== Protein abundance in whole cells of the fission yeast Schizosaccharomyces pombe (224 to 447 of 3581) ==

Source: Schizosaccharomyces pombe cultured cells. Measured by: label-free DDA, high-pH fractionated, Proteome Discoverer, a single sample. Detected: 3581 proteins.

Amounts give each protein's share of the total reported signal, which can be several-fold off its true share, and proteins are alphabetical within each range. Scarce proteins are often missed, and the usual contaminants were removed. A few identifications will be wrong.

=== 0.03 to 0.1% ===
  aat2 (Aspartate aminotransferase, cytoplasmic)
  aco2 (Aconitase-ribosomal protein bL21m fusion protein)
  ade1 (Bifunctional purine biosynthetic protein ADE1)
  ade3 (Phosphoribosylformylglycinamidine synthase)
  ade6 (Phosphoribosylaminoimidazole carboxylase)
  ade7 (Phosphoribosylaminoimidazole-succinocarboxamide synthase)
  ade8 (Adenylosuccinate lyase)
  ado1 (Adenosine kinase)
  aes1 (Antisense-enhancing sequence 1)
  alp11 (Cell polarity protein alp11)
  ape1 (Aminopeptidase 1)
  arf1 (ADP-ribosylation factor 1)
  arg11 (Protein arg11, mitochondrial)
  argx (Probable argininosuccinate lyase)
  aru1 (Arginase)
  bgs4 (1,3-beta-glucan synthase component bgs4)
  bio2 (Biotin synthase)
  brr2 (Pre-mRNA-splicing factor brr2)
  btf3 (Nascent polypeptide-associated complex subunit beta)
  but2 (Uba3-binding protein but2)
  cal1 (Calnexin homolog)
  cbr1 (NADH-cytochrome b5 reductase 1)
  cct1 (T-complex protein 1 subunit alpha)
  cct2 (Probable T-complex protein 1 subunit beta)
  cct3 (T-complex protein 1 subunit gamma)
  cct7 (Probable T-complex protein 1 subunit eta)
  cct8 (Probable T-complex protein 1 subunit theta)
  cdc22 (Ribonucleoside-diphosphate reductase large chain)
  cit1 (Probable citrate synthase, mitochondrial)
  cof1 (Cofilin)
  cwf10 (Pre-mRNA-splicing factor cwf10)
  cyp4 (Peptidyl-prolyl cis-trans isomerase B)
  dak1 (Dihydroxyacetone kinase 1)
  dbp2 (ATP-dependent RNA helicase dbp2)
  dbp5 (ATP-dependent RNA helicase dbp5)
  dfr1 (Dihydrofolate reductase)
  ecm33 (Cell wall protein ecm33)
  elf1 (mRNA export factor elf1)
  erg11 (Lanosterol 14-alpha demethylase erg11)
  erg5 (C-22 sterol desaturase ERG5)
  erg6 (Sterol 24-C-methyltransferase erg6)
  fib1 (rRNA 2'-O-methyltransferase fibrillarin)
  fim1 (Fimbrin)
  fkbp39 (FK506-binding protein 39 kDa)
  fmo1 (Thiol-specific monooxygenase)
  fps1 (Farnesyl pyrophosphate synthase)
  frs2 (Phenylalanine--tRNA ligase alpha subunit)
  gar2 (Protein gar2)
  ght5 (High-affinity glucose transporter ght5)
  gln1 (Glutamine synthetase)
  gpd2 (Glycerol-3-phosphate dehydrogenase [NAD(+)] 2)
  grc3 (Polynucleotide 5'-hydroxyl-kinase grc3)
  grs1 (Putative glycine--tRNA ligase)
  gua1 (Inosine-5'-monophosphate dehydrogenase)
  gus1 (Probable glutamate--tRNA ligase, cytoplasmic)
  his1 (ATP phosphoribosyltransferase)
  his2 (Histidinol dehydrogenase)
  his3 (Histidinol-phosphate aminotransferase)
  hmt2 (Sulfide:quinone oxidoreductase, mitochondrial)
  hom3 (Aspartokinase)
  hsp10 (10 kDa heat shock protein, mitochondrial)
  hsp104 (Heat shock protein 104)
  hta1 (Histone H2A-alpha)
  hxk1 (Hexokinase-1)
  lap2 (Leucine aminopeptidase 2)
  lcf1 (Long-chain-fatty-acid--CoA ligase 1)
  leu2 (3-isopropylmalate dehydratase)
  lys2 (Homoaconitase, mitochondrial)
  mas5 (Mitochondrial protein import protein mas5)
  MDH1 (Malate dehydrogenase, mitochondrial)
  mlo3 (mRNA export protein mlo3)
  moe1 (Eukaryotic translation initiation factor 3 subunit D)
  mrs1 (Probable arginine--tRNA ligase, cytoplasmic)
  myo1 (Myosin-1)
  nda2 (Tubulin alpha-1 chain)
  nda3 (Tubulin beta chain)
  nrs1 (Probable asparagine--tRNA ligase, cytoplasmic)
  obr1 (P25 protein)
  oca8 (Probable cytochrome b5 2)
  P06732ups (Creatine kinase M-type (Chain 1-381))
  P16083ups (Ribosyldihydronicotinamide dehydrogenase [quinone] (Chain 2-231))
  pan1 (Actin cytoskeleton-regulatory complex protein pan1)
  pcs60 (Oxalate--CoA ligase)
  pda1 (Pyruvate dehydrogenase E1 component subunit alpha, mitochondrial)
  pdc1 (Enhancer of mRNA-decapping protein 4-like protein pdc1)
  pho1 (Acid phosphatase)
  pho2 (4-nitrophenylphosphatase)
  plr1 (Pyridoxal reductase)
  pmm1 (Phosphomannomutase)
  pol2 (DNA polymerase epsilon catalytic subunit A)
  por1 (Non-selective voltage-gated ion channel)
  pro1 (Probable gamma-glutamyl phosphate reductase)
  ptc3 (Protein phosphatase 2C homolog 3)
  ptr3 (Ubiquitin-activating enzyme E1 1)
  qcr2 (Cytochrome b-c1 complex subunit 2, mitochondrial)
  rar1 (Probable methionine--tRNA ligase, cytoplasmic)
  rho1 (GTP-binding protein rho1)
  rpl1603 (Large ribosomal subunit protein uL13C)
  rpl2101 (Large ribosomal subunit protein eL21A)
  rpl2102 (Large ribosomal subunit protein eL21B)
  rpl3001 (Large ribosomal subunit protein eL30A)
  rpl35b (Large ribosomal subunit protein eL33A)
  rpl3801 (Large ribosomal subunit protein eL38A)
  rps1201 (Small ribosomal subunit protein eS12A)
  rps2401 (Small ribosomal subunit protein eS24A)
  rps2502 (Small ribosomal subunit protein eS25A)
  rps2601 (Small ribosomal subunit protein eS26A)
  rps2602 (Small ribosomal subunit protein eS26B)
  rps2802 (Small ribosomal subunit protein eS28B)
  rpt1 (26S proteasome regulatory subunit 7 homolog)
  rrp5 (rRNA biogenesis protein rrp5)
  rtn1 (Reticulon-like protein 1)
  sap1 (Switch-activating protein 1)
  sar1 (Small COPII coat GTPase sar1)
  sbp1 (Ran-specific GTPase-activating protein 1)
  sce3 (Probable RNA-binding protein sce3)
  sds23 (Protein sds23/moc1)
  sec14 (Sec14 cytosolic factor)
  sec21 (Probable coatomer subunit gamma)
  sec31 (Protein transport protein sec31)
  sgt2 (Small glutamine-rich tetratricopeptide repeat-containing protein 2)
  shm2 (Serine hydroxymethyltransferase, mitochondrial)
  sir1 (Sulfite reductase [NADPH] subunit beta)
  sou1 (Sorbose reductase sou1)
  SPAC11D3.02c (UPF0039 protein C11D3.02c)
  SPAC13A11.05 (Putative aminopeptidase C13A11.05)
  SPAC17H9.14c (Protein disulfide-isomerase C17H9.14c)
  SPAC1F12.07 (Putative phosphoserine aminotransferase)
  SPAC1F5.02 (Putative protein disulfide-isomerase C1F5.02)
  SPAC1F5.06 (Heat shock protein 70 homolog lhs1)
  SPAC1F8.04c (Uncharacterized protein C1F8.04c)
  SPAC24H6.10c (Putative phospho-2-dehydro-3-deoxyheptonate aldolase)
  SPAC25G10.08 (Eukaryotic translation initiation factor 3 subunit B)
  SPAC26F1.07 (Uncharacterized oxidoreductase C26F1.07)
  SPAC27E2.03c (Obg-like ATPase 1)
  SPAC29A4.15 (Serine--tRNA ligase, cytoplasmic)
  SPAC2E11.10 (Putative 2-hydroxyacid dehydrogenase UNK4.10)
  SPAC30C2.04 (tRNA-aminoacylation cofactor arc1)
  SPAC3A11.07 (Probable NADH-ubiquinone oxidoreductase C3A11.07, mitochondrial)
  SPAC458.02c (Uncharacterized protein C458.02c)
  SPAC57A7.12 (Heat shock protein 70 homolog C57A7.12)
  SPAC5H10.03 (Probable phosphatase SPAC5H10.03)
  SPAC694.02 (Uncharacterized helicase C694.02)
  SPAC977.14c (Putative aryl-alcohol dehydrogenase C977.14c)
  SPBC12C2.07c (Spermidine synthase)
  SPBC1677.03c (Threonine dehydratase, mitochondrial)
  SPBC16H5.08c (Uncharacterized ABC transporter ATP-binding protein C16H5.08c)
  SPBC30D10.05c (Uncharacterized oxidoreductase C30D10.05c)
  SPBC460.02c (Putative glutathione S-transferase C460.02c)
  SPBC725.01 (Aspartate aminotransferase, mitochondrial)
  SPBPJ4664.04 (Putative coatomer subunit alpha)
  SPCC1223.14 (Chorismate synthase)
  SPCC1281.06c (Probable acyl-CoA desaturase)
  SPCC191.02c (Probable acetyl-coenzyme A synthetase)
  SPCC584.01c (Probable sulfite reductase [NADPH] flavoprotein component)
  spi1 (GTP-binding nuclear protein spi1)
  srp2 (Pre-mRNA-splicing factor srp2)
  stt4 (Phosphatidylinositol 4-kinase stt4)
  sum1 (Eukaryotic translation initiation factor 3 subunit I)
  thrc (Threonine synthase)
  tif211 (Eukaryotic translation initiation factor 2 subunit alpha)
  tif213 (Eukaryotic translation initiation factor 2 subunit gamma)
  tif412 (ATP-dependent RNA helicase fal1)
  tif471 (Eukaryotic translation initiation factor 4 gamma)
  trp1 (Multifunctional tryptophan biosynthesis protein)
  trp3 (Probable anthranilate synthase component 1)
  trr1 (Thioredoxin reductase)
  tys1 (Tyrosine--tRNA ligase, cytoplasmic)
  uba2 (Ubiquitin-activating enzyme E1-like)
  vht1 (Vitamin H transporter 1)
  vma2 (V-type proton ATPase subunit B)
  vtc2 (Vacuolar transporter chaperone complex subunit 2)
  wbp1 (Dolichyl-diphosphooligosaccharide--protein glycosyltransferase subunit wbp1)
  wos2 (Protein wos2)
  ypt1 (GTP-binding protein ypt1)
  ypt3 (GTP-binding protein ypt3)
  zuo1 (Zuotin)
  zwf1 (Glucose-6-phosphate 1-dehydrogenase)

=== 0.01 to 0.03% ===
  ade4 (Amidophosphoribosyltransferase)
  arg5 (Carbamoyl phosphate synthase arginine-specific small chain)
  cap1 (Adenylyl cyclase-associated protein)
  cct4 (T-complex protein 1 subunit delta)
  cct5 (T-complex protein 1 subunit epsilon)
  cct6 (T-complex protein 1 subunit zeta)
  dug1 (Cys-Gly metallodipeptidase dug1)
  end4 (Endocytosis protein end4)
  erg9 (Squalene synthase)
  fkh1 (Peptidyl-prolyl cis-trans isomerase)
  frs1 (Phenylalanine--tRNA ligase beta subunit)
  gly1 (Probable low-specificity L-threonine aldolase)
  hht1 (Histone H3.1/H3.2)
  hob3 (Protein hob3)
  hts1 (Histidine--tRNA ligase, mitochondrial)
  kap123 (Probable importin subunit beta-4)
  mbf1 (Multiprotein-bridging factor 1)
  mts2 (26S proteasome regulatory subunit 4 homolog)
  nop58 (Nucleolar protein 58)
  pdb1 (Pyruvate dehydrogenase E1 component subunit beta, mitochondrial)
  qcr1 (Probable mitochondrial-processing peptidase subunit beta)
  rli1 (Translation initiation factor rli1)
  rpl3802 (Large ribosomal subunit protein eL38B)
  rpl39 (Large ribosomal subunit protein eL39)
  rpl42 (Large ribosomal subunit protein eL42)
  rpl902 (Large ribosomal subunit protein uL6B)
  rpn1 (26S proteasome regulatory subunit rpn1)
  rpn2 (26S proteasome regulatory subunit rpn2)
  rpn501 (26S proteasome regulatory subunit rpn501)
  rps3002 (Small ribosomal subunit protein eS30B)
  rpt3 (26S proteasome regulatory subunit 6B homolog)
  sdh1 (Probable succinate dehydrogenase [ubiquinone] flavoprotein subunit, mitochondrial)
  SPBC14C8.04 (Probable acetolactate synthase small subunit)
  SPBC1703.13c (Probable mitochondrial phosphate carrier protein)
  SPBC32F12.10 (Phosphoglucomutase)
  SPCC1183.02 (Putative glutathione S-transferase C1183.02)
  SPCC23B6.01c (Oxysterol-binding protein homolog C23B6.01c)
  SPCC364.06 (Putative nucleosome assembly protein C364.06)
  sss1 (Probable protein transport protein Sec61 subunit gamma)
  sup35 (Eukaryotic peptide chain release factor GTP-binding subunit)
  tif212 (Probable eukaryotic translation initiation factor 2 subunit beta)
  uap56 (ATP-dependent RNA helicase uap56)
  upf1 (ATP-dependent helicase upf1)
  vma4 (V-type proton ATPase subunit E)
  vtc4 (Vacuolar transporter chaperone complex subunit 4)
  ypt2 (GTP-binding protein ypt2)